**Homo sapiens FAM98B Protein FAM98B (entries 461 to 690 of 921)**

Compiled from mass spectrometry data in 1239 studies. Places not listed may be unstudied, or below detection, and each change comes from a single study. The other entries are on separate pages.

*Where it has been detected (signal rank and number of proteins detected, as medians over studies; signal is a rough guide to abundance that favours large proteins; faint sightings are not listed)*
lung endothelial cells [rank 2300 of 8500 (1 study)]
mature monocyte-derived dendritic cells (Homo sapiens with human herpesvirus 1) [rank 1500 of 3800 (1 study)]
induced regulatory T cells [rank 1500 of 3500 (1 study)]
1321N1 cells [rank 2600 of 11000 (1 study)]
colorectal tumor [rank 1800 of 5100 (4 studies, 1400 to 2300)]
Expi293F cells [rank 1400 of 3400 (1 study)]
NCI-H292 cells [rank 1100 of 2000 (1 study)]
perirhinal cortex [rank 1800 of 4900 (1 study)]
kidney cortex [rank 1700 of 4600 (2 studies, 1600 to 1800)]
HFF-1 cells (Homo sapiens with Human betaherpesvirus 5) [rank 1800 of 5100 (1 study)]
cardiac endothelial cells [rank 2300 of 8400 (1 study)]
monocyte-derived mature dendritic cells [rank 1600 of 3900 (1 study)]
iPSC-derived astrocytes (Homo sapiens with JC polyomavirus) [rank 2200 of 7600 (1 study)]
UMRC-2 cells [rank 1200 of 2400 (1 study)]
THP-1 macrophages [rank 1800 of 4800 (8 studies, middle half 1700 to 2100)]
liver endothelial cells [rank 2300 of 8400 (1 study)]
epidermis of skin equivalent [rank 1500 of 3700 (1 study)]
podocytes [rank 1300 of 2700 (2 studies)]
cultured cancer cells [rank 2300 of 8300 (1 study)]
right atrium [rank 1800 of 5200 (2 studies, 1500 to 2200)]
mitral valve [rank 1400 of 3000 (1 study)]
premotor cortex [rank 1500 of 3700 (1 study)]
glioblastoma stem cells [rank 1500 of 3400 (1 study)]
heart left ventricle [rank 2100 of 6800 (2 studies, 1700 to 2400)]
HT-1080 cells [rank 1800 of 5000 (5 studies, 1400 to 2400)]
pleura [rank 1900 of 5500 (1 study)]
HBLAK cells [rank 1300 of 2400 (1 study)]
RH36 cells [rank 1700 of 4300 (1 study)]
Capan-2 cells [rank 1200 of 2200 (1 study)]
sensorimotor cortex [rank 1500 of 3200 (1 study)]
internal thoracic artery endothelial cells [rank 1400 of 3000 (1 study)]
SUIT-2 cells [rank 1200 of 2100 (1 study)]
glioblastoma cells [rank 2000 of 6400 (5 studies, 1700 to 3400)]
HFFF-TERT fibroblasts (Homo sapiens with Human betaherpesvirus 5) [rank 2100 of 7000 (2 studies, 2000 to 2300)]
renal proximal tubular epithelial cells (Homo sapiens with BK polyomavirus) [rank 2200 of 7500 (1 study)]
skin fibroblasts [rank 1700 of 4300 (6 studies, 440 to 2300)]
renal proximal tubular epithelial cells [rank 2200 of 7500 (1 study)]
meibomian gland carcinoma cells [rank 1600 of 3800 (1 study)]
interventricular septum [rank 1900 of 5400 (1 study)]
Calu-3 cells (Homo sapiens with Severe acute respiratory syndrome coronavirus 2) [rank 2200 of 7400 (4 studies, 1800 to 3300)]
MDA-MB-231 cells [rank 1800 of 4800 (32 studies, middle half 1600 to 2200)]
KMS-34 cells [rank 1800 of 4700 (1 study)]
SeAx cells [rank 1500 of 3500 (1 study)]
A673 cells [rank 2000 of 5900 (2 studies, 1300 to 2800)]
epithelial cells [rank 1400 of 2900 (1 study)]
HPDE cells [rank 1300 of 2500 (1 study)]
brain microvascular endothelial cells [rank 1800 of 4900 (5 studies, 1500 to 2100)]
fibroblasts [rank 2200 of 6800 (5 studies, 1400 to 3000)]
mature monocyte-derived dendritic cells (Homo sapiens with human herpesvirus 2) [rank 1600 of 3800 (1 study)]
MIA PaCa-2 cells [rank 2000 of 5600 (10 studies, middle half 1700 to 2500)]
colon organoids [rank 1500 of 3300 (3 studies, 650 to 2100)]
THP-1 cells (Homo sapiens with Semliki Forest virus) [rank 1800 of 4900 (1 study)]
AsPC-1 cells [rank 1700 of 4000 (3 studies, 1600 to 4000)]
cardiac fibroblasts [rank 1500 of 3200 (2 studies)]
myotubes [rank 1800 of 4800 (1 study)]
oral squamous cell carcinoma [rank 1800 of 4600 (1 study)]
SQ20B cells [rank 1500 of 3200 (1 study)]
middle temporal gyrus [rank 1500 of 3200 (1 study)]
RPE1 cells [rank 1900 of 5100 (2 studies, 1700 to 2100)]
breast tumor [rank 1700 of 4100 (7 studies, 990 to 3400)]
skin [rank 1600 of 3700 (7 studies, 1300 to 2400)]
H1944 cells [rank 1400 of 2700 (1 study)]
air-liquid interface bronchial epithelial cultures (Homo sapiens with Rhinovirus C) [rank 1200 of 1900 (1 study)]
SK-HEP-1 cells [rank 1600 of 3600 (1 study)]
CFPAC-1 cells [rank 1200 of 2200 (2 studies, 1000 to 1500)]
entorhinal cortex [rank 1800 of 4800 (1 study)]
urothelial tumor cells [rank 1600 of 3700 (1 study)]
cytotrophoblast progenitor cells [rank 1400 of 2900 (1 study)]
testis [rank 2000 of 5700 (1 study)]
keratinocytes [rank 1700 of 4100 (6 studies, 960 to 2100)]
induced hepatocytes [rank 2100 of 5900 (1 study)]
adipocytes [rank 1600 of 3700 (2 studies, 1500 to 1800)]
ECRF24 cells [rank 1500 of 3300 (1 study)]
BT-549 cells [rank 2100 of 5900 (4 studies, 1500 to 2600)]
monocyte-derived mature dendritic cells (Homo sapiens with Human alphaherpesvirus 2) [rank 1700 of 3900 (1 study)]
LN-229 cells [rank 1400 of 2900 (1 study)]
placental villi (Homo sapiens with Zika virus) [rank 1500 of 3200 (1 study)]
colorectal adenoma [rank 1900 of 5200 (2 studies, 1800 to 2100)]
coronary artery endothelial cells [rank 1700 of 3900 (4 studies, 930 to 3300)]
Huh7 cells (Homo sapiens with MERS coronavirus) [rank 2200 of 6900 (1 study)]
BxPC-3 cells [rank 1600 of 3300 (3 studies, 1200 to 1600)]
Caki-1 cells [rank 1600 of 3400 (1 study)]
GAMG cells [rank 2300 of 7000 (2 studies, 1500 to 3100)]
NBL-S cells [rank 1700 of 3900 (1 study)]
LN-18 cells [rank 1300 of 2300 (1 study)]
fibroblasts (Homo sapiens with Human betaherpesvirus 5) [rank 2300 of 6900 (1 study)]
subcutaneous adipose tissue [rank 1900 of 4800 (2 studies, 1300 to 2400)]
dermal fibroblasts [rank 2100 of 5700 (9 studies, middle half 1700 to 2300)]
right atrial appendage [rank 1700 of 3900 (1 study)]
adipose tissue mast cells [rank 1500 of 3000 (1 study)]
brain [rank 1900 of 4700 (5 studies, 1300 to 2200)]
lung microvascular endothelial cells [rank 1900 of 4600 (1 study)]
epidermal keratinocytes [rank 1600 of 3400 (2 studies)]
MUTZ-3 cells [rank 1800 of 4200 (1 study)]
N/TERT keratinocytes [rank 1900 of 4700 (1 study)]
exocrine pancreas parenchyma [rank 2100 of 5900 (1 study)]
blood outgrowth endothelial cells [rank 2500 of 8300 (1 study)]
PEO1 cells [rank 2200 of 6300 (1 study)]
Calu-3 cells [rank 2400 of 7400 (2 studies, 2100 to 2700)]
hepatocyte spheroids [rank 1600 of 3400 (2 studies, 730 to 2500)]
activated CD4+ T cells [rank 1600 of 3400 (1 study)]
hippocampal graft (Homo sapiens with Mus musculus) [rank 2400 of 7600 (1 study)]
jejunal mucosa [rank 2200 of 6400 (1 study)]
bile duct [rank 1900 of 4600 (1 study)]
NUGC cells [rank 1300 of 2200 (1 study)]
ACHN cells [rank 1600 of 3400 (1 study)]
cerebral cortex [rank 2100 of 5500 (4 studies, 1600 to 2900)]
SK-MEL-239 cells [rank 1900 of 4700 (1 study)]
HUVEC-CS cells [rank 2200 of 5900 (1 study)]
melanoma tumor [rank 1500 of 2700 (1 study)]
HFFF2 cells (Homo sapiens with Human betaherpesvirus 5) [rank 2300 of 6800 (1 study)]
A549 cells (Homo sapiens with Severe acute respiratory syndrome coronavirus 2) [rank 1800 of 4100 (4 studies, 1700 to 3300)]
JeKo-1 cells [rank 2100 of 5500 (1 study)]
prefrontal cortex [rank 2600 of 8500 (1 study)]
HFFF-TERT fibroblasts [rank 2300 of 6900 (2 studies, 2200 to 2500)]
stem cell-derived cerebral organoids [rank 2100 of 5600 (1 study)]
dermis [rank 1400 of 2500 (2 studies, 1000 to 1800)]
aortic endothelial cells [rank 2200 of 6100 (2 studies, 2100 to 2300)]
esophagus [rank 2200 of 5800 (3 studies, 2000 to 3300)]
HMEC-1 cells [rank 1600 of 3300 (1 study)]
pancreatic stellate cells [rank 1800 of 4200 (1 study)]
EBC-1 cells [rank 2000 of 5000 (2 studies, 1500 to 2500)]
hTERT RPE-1 cells [rank 2500 of 7800 (2 studies, 1900 to 3200)]
U251 cells [rank 2100 of 5400 (3 studies, 1900 to 2300)]
prostate tumor orthograft (Homo sapiens with Mus musculus) [rank 1600 of 3000 (1 study)]
kidney tubular epithelial cells [rank 2800 of 9200 (1 study)]
HPNE cells [rank 2000 of 4900 (1 study)]
heart [rank 1700 of 3500 (4 studies, 1000 to 2900)]
KM12 cells [rank 2200 of 5500 (2 studies, 1500 to 2800)]
kidney tubules [rank 2000 of 5000 (1 study)]
Hs 766T cells [rank 1300 of 2100 (1 study)]
WPMY-1 cells [rank 1600 of 3100 (1 study)]
MelJuSo cells [rank 2100 of 5000 (2 studies, 1900 to 2200)]
Huh7 cells (Homo sapiens with Severe acute respiratory syndrome coronavirus 2) [rank 2200 of 5900 (2 studies, 2100 to 2400)]
kidney [rank 1800 of 3600 (4 studies, 1300 to 2100)]
tumor interstitial fluid [rank 1400 of 2200 (1 study)]
OVCAR-8 cells [rank 2300 of 6300 (2 studies, 2100 to 2600)]
monocytes [rank 1600 of 2900 (4 studies, 990 to 1900)]
A549-ACE2 cells [rank 2200 of 5700 (3 studies, 2100 to 3300)]
myocardium [rank 2300 of 6000 (1 study)]
A549 cells (Homo sapiens with Simian adenovirus Y25 with Severe acute respiratory syndrome coronavirus 2) [rank 2400 of 6400 (1 study)]
cancer cell lines [rank 2500 of 6900 (2 studies, 1100 to 3800)]
skin organoid epidermis [rank 2500 of 7100 (1 study)]
RPTEC/TERT1 cells [rank 1700 of 3300 (2 studies, 1500 to 1900)]
SK-N-SH cells [rank 1700 of 3300 (1 study)]
HFFF-TERT fibroblasts (Homo sapiens with Vaccinia virus) [rank 2500 of 6900 (2 studies, 2200 to 2700)]
MRC-5 cells [rank 2000 of 4700 (2 studies, 1700 to 2400)]
bone marrow mesenchymal progenitor cells [rank 1700 of 3500 (1 study)]
SK-N-SH cells (Homo sapiens with Japanese encephalitis virus) [rank 1700 of 3200 (1 study)]
melanoma [rank 2600 of 7300 (3 studies, 620 to 2900)]
parietal cortex [rank 1800 of 3700 (1 study)]
dermal microvascular endothelial cells [rank 2400 of 6500 (1 study)]
92-1 cells [rank 1600 of 2900 (1 study)]
pancreatic ductal adenocarcinoma xenograft (Homo sapiens with Mus musculus) [rank 1600 of 2800 (1 study)]
H1688 cells [rank 1400 of 2200 (1 study)]
left atrium [rank 2200 of 5300 (1 study)]
high-grade glioma [rank 2000 of 4600 (1 study)]
JSQ-3 cells [rank 1700 of 3300 (1 study)]
frontal cortex [rank 1900 of 3900 (4 studies, 1500 to 2500)]
trophectoderm stem cells [rank 1700 of 3000 (1 study)]
anterior lens capsule [rank 2200 of 5500 (1 study)]
A549-ACE2 cells (Homo sapiens with Severe acute respiratory syndrome-related coronavirus) [rank 2300 of 5700 (1 study)]
NLF cells [rank 1800 of 3600 (1 study)]
UPMD2 cells [rank 1700 of 3200 (1 study)]
olfactory mucosa [rank 1700 of 3300 (1 study)]
HepaRG cells [rank 1400 of 2200 (3 studies, 1300 to 1500)]
blood neutrophils [rank 1900 of 3800 (9 studies, middle half 1800 to 2000)]
OMM2.3 cells [rank 1700 of 3300 (1 study)]
skeletal muscle myotubes [rank 1800 of 3400 (2 studies, 1300 to 2300)]
thyroid [rank 1400 of 2000 (2 studies, 1200 to 1500)]
iPSC-derived macrophages [rank 2200 of 5300 (3 studies, 2100 to 2200)]
HSC-6 cells [rank 1700 of 3200 (1 study)]
PL45 cells [rank 1500 of 2500 (1 study)]
mesangial cells [rank 2500 of 6800 (1 study)]
colon submucosa/wall [rank 1700 of 3000 (1 study)]
SK-N-SH cells (Homo sapiens with West Nile virus) [rank 1800 of 3200 (1 study)]
foreskin fibroblasts [rank 2200 of 5100 (2 studies, 1600 to 2900)]
OE19 cells [rank 1800 of 3200 (1 study)]
iPSC-derived endothelial cells [rank 2600 of 6700 (1 study)]
liver sinusoidal endothelial cells [rank 2600 of 6800 (1 study)]
A549-ACE2 cells (Homo sapiens with Severe acute respiratory syndrome coronavirus 2) [rank 2400 of 5700 (3 studies, 2000 to 3400)]
myoblasts [rank 1800 of 3400 (1 study)]
MRC-5 cells (Homo sapiens with Simian adenovirus Y25 with Severe acute respiratory syndrome coronavirus 2) [rank 2400 of 5900 (1 study)]
adrenal gland [rank 2500 of 6300 (3 studies, 1200 to 3400)]
VL-17A cells [rank 2500 of 6100 (1 study)]
NCI-H838 cells [rank 1800 of 3100 (1 study)]
choroid plexus organoids [rank 2500 of 6300 (1 study)]
1411H cells [rank 1400 of 2100 (1 study)]
left ventricle [rank 2200 of 5000 (5 studies, 1900 to 3200)]
SW480 and SW620 cells [rank 1900 of 3700 (1 study)]
AC16 cells (Homo sapiens with Severe acute respiratory syndrome coronavirus 2) [rank 2100 of 4400 (1 study)]
gingival fibroblasts (Homo sapiens with Human alphaherpesvirus 1) [rank 2300 of 5200 (1 study)]
OCI cells [rank 1700 of 2900 (1 study)]
placenta barrier model [rank 2700 of 7000 (1 study)]
NCI-H660 cells [rank 3100 of 9500 (1 study)]
A549 cells (Homo sapiens with Influenza B virus) [rank 2300 of 5300 (1 study)]
KM12L4a cells [rank 2400 of 5600 (1 study)]
monocytes (Homo sapiens with Zika virus) [rank 1700 of 2800 (1 study)]
iPSC-derived myoblasts [rank 2400 of 5700 (1 study)]
myoblasts (Homo sapiens with Zika virus) [rank 1800 of 3300 (1 study)]
pelvis bone marrow [rank 2400 of 5500 (1 study)]
RD cells (Homo sapiens with Enterovirus A71) [rank 1700 of 2600 (1 study)]
breast cell lines [rank 1600 of 2300 (1 study)]
coronary artery smooth muscle cells [rank 2000 of 3600 (2 studies, 1800 to 2100)]
tumor pericytes [rank 2400 of 5600 (1 study)]
ReN-derived astrocytes [rank 1600 of 2300 (1 study)]
BT12 cells [rank 1600 of 2400 (1 study)]
urothelial tumoroids [rank 2000 of 3800 (1 study)]
cardiac microtissue [rank 1900 of 3300 (1 study)]
fibroblastic foci [rank 1700 of 2700 (1 study)]
white matter [rank 2400 of 5200 (2 studies, 1900 to 2900)]
SCaBER cells [rank 2400 of 5400 (1 study)]
Huh7 xenograft tumor (Homo sapiens with Mus musculus) [rank 2200 of 4400 (1 study)]
MCF7-TR cells [rank 1900 of 3100 (1 study)]
pancreatic islets [rank 2300 of 4700 (3 studies, 1400 to 2400)]
femoral artery [rank 2000 of 3600 (1 study)]
ABC-1 cells [rank 1900 of 3300 (1 study)]
SK-BR-3 cells [rank 2500 of 5600 (3 studies, 1500 to 2600)]
adrenal medulla [rank 1700 of 2400 (1 study)]
Huh-7 Lunet cells [rank 1800 of 2700 (1 study)]
LNCaP AI cells [rank 2800 of 6700 (1 study)]
monocyte-derived macrophages [rank 2600 of 5700 (6 studies, 1800 to 2700)]
intestine [rank 1700 of 2600 (1 study)]
liver [rank 2400 of 4800 (16 studies, middle half 2000 to 2700)]
HFFF2 cells [rank 2800 of 6700 (1 study)]
vertebra [rank 2600 of 5700 (1 study)]
astrocytes [rank 2200 of 4000 (3 studies, 1200 to 2200)]
HPAF-II cells [rank 1800 of 2700 (3 studies, 1200 to 2500)]
SU-DIPGXIII cells [rank 1800 of 2600 (1 study)]
PC-3 and PC-3M cells [rank 1800 of 2600 (1 study)]